Title: 1,6-Anhydroglucose

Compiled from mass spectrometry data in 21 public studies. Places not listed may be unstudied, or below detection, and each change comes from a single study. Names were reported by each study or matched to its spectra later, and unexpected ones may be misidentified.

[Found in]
- blood plasma (Homo sapiens) | 4 studies
- urine (Homo sapiens) | 3 studies
- blood serum (Homo sapiens) | 2 studies
- feces (Mus musculus) | 2 studies
- shoot (Arabidopsis thaliana) | 1 study
- scalp (Homo sapiens) | 1 study
- feces (Homo sapiens) | 1 study
- red blood cells (Homo sapiens) | 1 study
- hindbrain (Mus musculus) | 1 study
- cecal contents (Mus musculus) | 1 study
- cecal contents (Mus musculus with Clostridium sporogenes) | 1 study
- cecal contents (Mus musculus with Anaerostipes sp.) | 1 study
- cecal contents (Mus musculus with Citrobacter portucalensis) | 1 study
- feces (Mus musculus with Clostridium sporogenes) | 1 study
- feces (Mus musculus with Anaerostipes sp.) | 1 study
- feces (Mus musculus with Citrobacter portucalensis) | 1 study
- blood serum (Mus musculus) | 1 study
- blood serum (Mus musculus with Bacteroides thetaiotaomicron with Collinsella aerofaciens with Eubacterium rectale with Parabacteroides distasonis with Edwardsiella tarda) | 1 study
- blood serum (Mus musculus with Bacteroides thetaiotaomicron with Collinsella aerofaciens with Eubacterium rectale with Parabacteroides distasonis with Edwardsiella tarda with Clostridium sporogenes) | 1 study
- blood serum (Mus musculus with Bacteroides thetaiotaomicron) | 1 study
- blood serum (Mus musculus with Clostridium sporogenes) | 1 study
- blood serum (Mus musculus with Anaerostipes sp.) | 1 study
- blood serum (Mus musculus with Citrobacter portucalensis) | 1 study
- urine (Mus musculus) | 1 study
- urine (Mus musculus with Bacteroides thetaiotaomicron with Collinsella aerofaciens with Eubacterium rectale with Parabacteroides distasonis with Edwardsiella tarda) | 1 study
- urine (Mus musculus with Bacteroides thetaiotaomicron with Collinsella aerofaciens with Eubacterium rectale with Parabacteroides distasonis with Edwardsiella tarda with Clostridium sporogenes) | 1 study
- urine (Mus musculus with Bacteroides thetaiotaomicron) | 1 study
- urine (Mus musculus with Clostridium sporogenes) | 1 study
- urine (Mus musculus with Anaerostipes sp.) | 1 study
- urine (Mus musculus with Citrobacter portucalensis) | 1 study
- cecal contents (Mus musculus with Bacteroides thetaiotaomicron with Collinsella aerofaciens with Eubacterium rectale with Parabacteroides distasonis with Edwardsiella tarda) | 1 study
- cecal contents (Mus musculus with Bacteroides thetaiotaomicron with Collinsella aerofaciens with Eubacterium rectale with Parabacteroides distasonis with Edwardsiella tarda with Clostridium sporogenes) | 1 study
- cecal contents (Mus musculus with Bacteroides thetaiotaomicron) | 1 study
- feces (Mus musculus with Bacteroides thetaiotaomicron with Collinsella aerofaciens with Eubacterium rectale with Parabacteroides distasonis with Edwardsiella tarda) | 1 study
- feces (Mus musculus with Bacteroides thetaiotaomicron with Collinsella aerofaciens with Eubacterium rectale with Parabacteroides distasonis with Edwardsiella tarda with Clostridium sporogenes) | 1 study
- feces (Mus musculus with Bacteroides thetaiotaomicron) | 1 study
- liver (Mus musculus) | 1 study
- leaf (Nicotiana tabacum) | 1 study
- leaf (Nicotiana tabacum with Cucumber mosaic virus) | 1 study
- cultured cells (Saccharomyces cerevisiae) | 1 study
- cultured cells (Streptococcus gordonii) | 1 study
- cultured cells (Streptococcus mutans) | 1 study
- cultured cells (Streptococcus oralis) | 1 study
- feces (microbial community with Homo sapiens) | 1 study
- cultured cells (microbial community) | 1 study

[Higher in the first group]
- Saccharomyces cerevisiae cells grown in YPAD medium; concanamycin A vs DMSO, wild-type: 2.9x (n=4)
- Saccharomyces cerevisiae cells grown in YPAD medium; rapamycin vs DMSO, wild-type: 1.9x (n=4)
- Saccharomyces cerevisiae cells grown in YPAD medium; rapamycin vs DMSO, gem1 knockout: 1.8x (n=4)

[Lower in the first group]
- serum of female C57BL/6J mice bearing subcutaneous tumors; low-fiber purified diet vs chow, both with anti-PD-1: 6.2x (n=8)
- cecal contents of adult male Swiss Webster mice; five-member bacterial community vs germ-free: 14x (n=9)
- cecal contents of adult male Swiss Webster mice; six-member bacterial community vs germ-free: 16x (n=9)
- cecal contents of adult male Swiss Webster mice; conventional microbiota vs germ-free: 230x (n=3)
- cecal contents of adult male Swiss Webster mice; Bacteroides thetaiotaomicron mono-colonization vs germ-free: 16x (n=4)
- cecal contents of adult male Swiss Webster mice; Citrobacter portucalensis mono-colonization vs germ-free: 2.8x (n=8)
- feces of adult male Swiss Webster mice; six-member bacterial community vs germ-free: 14x (n=3)
- feces of adult male Swiss Webster mice; conventional microbiota vs germ-free: 500x (n=3)
- feces of adult male Swiss Webster mice; Bacteroides thetaiotaomicron mono-colonization vs germ-free: 14x (n=4)
- feces of adult male Swiss Webster mice; Citrobacter portucalensis mono-colonization vs germ-free: 2.3x (n=8)
- feces of adult male Swiss Webster mice; Anaerostipes sp. mono-colonization vs germ-free: 2.6x (n=8)
- urine of adult male Swiss Webster mice; six-member bacterial community vs germ-free: 1.6x (n=3)
- urine of adult male Swiss Webster mice; conventional microbiota vs germ-free: 2.4x (n=3)